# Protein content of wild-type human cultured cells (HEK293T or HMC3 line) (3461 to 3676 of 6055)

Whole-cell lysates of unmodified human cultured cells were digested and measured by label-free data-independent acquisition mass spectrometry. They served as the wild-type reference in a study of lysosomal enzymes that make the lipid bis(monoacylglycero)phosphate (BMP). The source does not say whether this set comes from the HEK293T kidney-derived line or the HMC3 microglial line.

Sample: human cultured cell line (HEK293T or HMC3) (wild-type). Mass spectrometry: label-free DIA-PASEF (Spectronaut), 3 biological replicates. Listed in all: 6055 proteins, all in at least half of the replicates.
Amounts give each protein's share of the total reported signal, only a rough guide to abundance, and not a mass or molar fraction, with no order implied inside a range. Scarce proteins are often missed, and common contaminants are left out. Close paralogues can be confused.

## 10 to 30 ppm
AAGAB, Alpha- and gamma-adaptin-binding protein p34
ABCF3, ATP-binding cassette sub-family F member 3
ABHD11, sn-1-specific diacylglycerol lipase ABHD11
ACTR1B, Beta-centractin
AEBP2, Zinc finger protein AEBP2
AKAP17A, A-kinase anchor protein 17A
ALDH5A1, Succinate-semialdehyde dehydrogenase, mitochondrial
ALG6, Dolichyl pyrophosphate Man9GlcNAc2 alpha-1,3-glucosyltransferase
ALKBH4, Alpha-ketoglutarate-dependent dioxygenase alkB homolog 4
ANKZF1, tRNA endonuclease ANKZF1
APOOL, MICOS complex subunit MIC27
ARHGEF7, Rho guanine nucleotide exchange factor 7
ARID1B, AT-rich interactive domain-containing protein 1B
ARID2, AT-rich interactive domain-containing protein 2
ARL8A, ADP-ribosylation factor-like protein 8A
ASCC2, Activating signal cointegrator 1 complex subunit 2
ATAD2, ATPase family AAA domain-containing protein 2
ATP6V1D, V-type proton ATPase subunit D
BCL10, B-cell lymphoma/leukemia 10
BCR, Breakpoint cluster region protein
C15orf40, UPF0235 protein C15orf40
CAMLG, Guided entry of tail-anchored proteins factor CAMLG
CAP2, Adenylyl cyclase-associated protein 2
CARNMT1, Carnosine N-methyltransferase
CASP2, Caspase-2
CCNB2, G2/mitotic-specific cyclin-B2
CD47, Leukocyte surface antigen CD47
CDC42EP1, Cdc42 effector protein 1
CDCA5, Sororin
CDIPT, CDP-diacylglycerol--inositol 3-phosphatidyltransferase
CDK12, Cyclin-dependent kinase 12
CDKAL1, Threonylcarbamoyladenosine tRNA methylthiotransferase
CDKN2AIPNL, CDKN2AIP N-terminal-like protein
CENPF, Centromere protein F
CENPH, Centromere protein H
CENPM, Centromere protein M
CEP131, Centrosomal protein of 131 kDa
CHMP1B, Charged multivesicular body protein 1b
CKS2, Cyclin-dependent kinases regulatory subunit 2
CNNM2, Metal transporter CNNM2
CNOT7, CCR4-NOT transcription complex subunit 7
COG3, Conserved oligomeric Golgi complex subunit 3
COMMD3, COMM domain-containing protein 3
CPT1A, Carnitine O-palmitoyltransferase 1, liver isoform
CREB1, Cyclic AMP-responsive element-binding protein 1
CRLF3, Cytokine receptor-like factor 3
CSNK1G3, Casein kinase I isoform gamma-3
CSTF2T, Cleavage stimulation factor subunit 2 tau variant
CTDP1, RNA polymerase II subunit A C-terminal domain phosphatase
CTDSPL2, CTD small phosphatase-like protein 2
CTU2, Cytoplasmic tRNA 2-thiolation protein 2
CYFIP2, Cytoplasmic FMR1-interacting protein 2
DBT, Lipoamide acyltransferase component of branched-chain alpha-keto acid dehydrogenase complex, mitochondrial
DERPC, Decreased expression in renal and prostate cancer protein
DFFB, DNA fragmentation factor subunit beta
DHPS, Deoxyhypusine synthase
DUSP9, Dual specificity protein phosphatase 9
EED, Embryonic ectoderm development
EFHD1, EF-hand domain-containing protein D1
EPHX1, Epoxide hydrolase 1
ERCC3, General transcription and DNA repair factor IIH helicase/translocase subunit XPB
ERCC4, DNA repair endonuclease XPF
FADS1, Acyl-CoA (8-3)-desaturase
FEZ2, Fasciculation and elongation protein zeta-2
FNDC3A, Fibronectin type-III domain-containing protein 3A
FPGT, Fucose-1-phosphate guanylyltransferase
FUCA2, Plasma alpha-L-fucosidase
GABPA, GA-binding protein alpha chain
GADD45GIP1, Large ribosomal subunit protein mL64
GATB, Glutamyl-tRNA(Gln) amidotransferase subunit B, mitochondrial
GATC, Glutamyl-tRNA(Gln) amidotransferase subunit C, mitochondrial
GCC2, GRIP and coiled-coil domain-containing protein 2
GCDH, Glutaryl-CoA dehydrogenase, mitochondrial
GDAP1, Ganglioside-induced differentiation-associated protein 1
GHITM, Growth hormone-inducible transmembrane protein
GIT1, ARF GTPase-activating protein GIT1
GOLPH3L, Golgi phosphoprotein 3-like
GOSR1, Golgi SNAP receptor complex member 1
HARS2, Histidine--tRNA ligase, mitochondrial
HAUS8, HAUS augmin-like complex subunit 8
HDAC8, Histone deacetylase 8
HDGFL3, Hepatoma-derived growth factor-related protein 3
HINT3, Adenosine 5'-monophosphoramidase HINT3
HMMR, Hyaluronan mediated motility receptor
IFI30, Gamma-interferon-inducible lysosomal thiol reductase
IFIT5, Interferon-induced protein with tetratricopeptide repeats 5
INTS10, Integrator complex subunit 10
ISCU, Iron-sulfur cluster assembly enzyme ISCU
IVNS1ABP, Influenza virus NS1A-binding protein
JAM3, Junctional adhesion molecule C
KIFC1, Kinesin-like protein KIFC1
KLHL9/KLHL13, Kelch-like protein 9
LAMB1, Laminin subunit beta-1
LIMS1, LIM and senescent cell antigen-like-containing domain protein 1
LIPA, Lysosomal acid lipase/cholesteryl ester hydrolase
LMAN1, Protein ERGIC-53
LRCH2, Leucine-rich repeat and calponin homology domain-containing protein 2
LRRC57, Leucine-rich repeat-containing protein 57
LSR, Lipolysis-stimulated lipoprotein receptor
LYN, Tyrosine-protein kinase Lyn
LYRM4, LYR motif-containing protein 4
MAN2B1, Lysosomal alpha-mannosidase
MAP2K4, Dual specificity mitogen-activated protein kinase kinase 4
MCAT, Malonyl-CoA-acyl carrier protein transacylase, mitochondrial
MCL1, Induced myeloid leukemia cell differentiation protein Mcl-1
ME1, NADP-dependent malic enzyme
MECR, Enoyl-[acyl-carrier-protein] reductase, mitochondrial
MED24, Mediator of RNA polymerase II transcription subunit 24
METTL14, N(6)-adenosine-methyltransferase non-catalytic subunit METTL14
MINDY3, Ubiquitin carboxyl-terminal hydrolase MINDY-3
MOB2, MOB kinase activator 2
MON2, Protein MON2 homolog
MPZL1, Myelin protein zero-like protein 1
MRPL3, Large ribosomal subunit protein uL3m
MTF2, Metal-response element-binding transcription factor 2
NAGLU, Alpha-N-acetylglucosaminidase
NAPG, Gamma-soluble NSF attachment protein
NBAS, NBAS subunit of NRZ tethering complex
NDC80, Kinetochore protein NDC80 homolog
NDUFA3, NADH dehydrogenase [ubiquinone] 1 alpha subcomplex subunit 3
NDUFC1, NADH dehydrogenase [ubiquinone] 1 subunit C1, mitochondrial
NEMF, Ribosome quality control complex subunit NEMF
NIF3L1, NIF3-like protein 1
NISCH, Nischarin
NME4, Nucleoside diphosphate kinase, mitochondrial
NPTN, Neuroplastin
NUBP1, Cytosolic Fe-S cluster assembly factor NUBP1
NUDT19, Acyl-coenzyme A diphosphatase NUDT19
NUDT2, Bis(5'-nucleosyl)-tetraphosphatase [asymmetrical]
OTUD4, OTU domain-containing protein 4
OTUD7B, OTU domain-containing protein 7B
OTULIN, Ubiquitin thioesterase otulin
PAXX, Protein PAXX
PDK1, [Pyruvate dehydrogenase (acetyl-transferring)] kinase isozyme 1, mitochondrial
PEF1, Peflin
PGGT1B, Geranylgeranyl transferase type-1 subunit beta
PHF23, PHD finger protein 23
PHF3, PHD finger protein 3
PI4KB, Phosphatidylinositol 4-kinase beta
PIK3C2A, Phosphatidylinositol 4-phosphate 3-kinase C2 domain-containing subunit alpha
PITPNA, Phosphatidylinositol transfer protein alpha isoform
POMK, Protein O-mannose kinase
PON2, Paraoxonase
POP7, Ribonuclease P protein subunit p20
PPIP5K2, Inositol hexakisphosphate and diphosphoinositol-pentakisphosphate kinase
PSMG4, Proteasome assembly chaperone 4
QRSL1, Glutamyl-tRNA(Gln) amidotransferase subunit A, mitochondrial
RABGEF1, Rab5 GDP/GTP exchange factor
RAPH1, Ras-associated and pleckstrin homology domains-containing protein 1
RB1, Retinoblastoma-associated protein
RBM15B, Putative RNA-binding protein 15B
RBM27, RNA-binding protein 27
RCOR1, REST corepressor 1
RNF7, RING-box protein 2
RNGTT, mRNA-capping enzyme
RPIA, Ribose-5-phosphate isomerase
RPS19BP1, Active regulator of SIRT1
RRM2B, Ribonucleoside-diphosphate reductase subunit M2 B
RRP36, Ribosomal RNA processing protein 36 homolog
RTF2, Replication termination factor 2
SCLY, Selenocysteine lyase
SETD2, Histone-lysine N-methyltransferase SETD2
SLC25A22, Mitochondrial glutamate carrier 1
SMAP1, Stromal membrane-associated protein 1
SMC5, Structural maintenance of chromosomes protein 5
SMPD4, Sphingomyelin phosphodiesterase 4
SNX4, Sorting nexin-4
SP1, Transcription factor Sp1
SRBD1, S1 RNA-binding domain-containing protein 1
SRPK2, SRSF protein kinase 2
SRPRA, Signal recognition particle receptor subunit alpha
STAU2, Double-stranded RNA-binding protein Staufen homolog 2
STK39, STE20/SPS1-related proline-alanine-rich protein kinase
STX17, Syntaxin-17
STX5, Syntaxin-5
SURF2, Surfeit locus protein 2
TAF10, Transcription initiation factor TFIID subunit 10
TAOK1, Serine/threonine-protein kinase TAO1
TARBP1, tRNA (guanosine(18)-2'-O)-methyltransferase TARBP1
TASOR, Protein TASOR
TBPL1, TATA box-binding protein-like 1
TCP11L1, T-complex protein 11-like protein 1
TFAP2A, Transcription factor AP-2-alpha
THAP11, THAP domain-containing protein 11
TMED5, Transmembrane emp24 domain-containing protein 5
TMEM126B, Complex I assembly factor TMEM126B, mitochondrial
TMEM70, Transmembrane protein 70, mitochondrial
TMF1, TATA element modulatory factor
TOX4, TOX high mobility group box family member 4
TRAPPC1, Trafficking protein particle complex subunit 1
TRIM24, Transcription intermediary factor 1-alpha
TRIM27, Zinc finger protein RFP
TRIP4, Activating signal cointegrator 1
TTK, Dual specificity protein kinase TTK
UBAC1, Ubiquitin-associated domain-containing protein 1
UBE2H, Ubiquitin-conjugating enzyme E2 H
UBL7, Ubiquitin-like protein 7
UFSP2, Ufm1-specific protease 2
USP1, Ubiquitin carboxyl-terminal hydrolase 1
VHL, von Hippel-Lindau disease tumor suppressor
VPS13C, Intermembrane lipid transfer protein VPS13C
VPS16, Vacuolar protein sorting-associated protein 16 homolog
VPS33A, Vacuolar protein sorting-associated protein 33A
VPS35L, VPS35 endosomal protein-sorting factor-like
VPS50, Syndetin
WIPF2, WAS/WASL-interacting protein family member 2
XPA, DNA repair protein complementing XP-A cells
XRN1, 5'-3' exoribonuclease 1
ZMYM3, Zinc finger MYM-type protein 3
ZNF281, Zinc finger protein 281
ZNF318, Zinc finger protein 318
ZNF622, Cytoplasmic 60S subunit biogenesis factor ZNF622
ZNF687, Zinc finger protein 687
ZNF768, Zinc finger protein 768
ZNG1B/ZNG1A, Zinc-regulated GTPase metalloprotein activator 1B
ZNHIT2, Zinc finger HIT domain-containing protein 2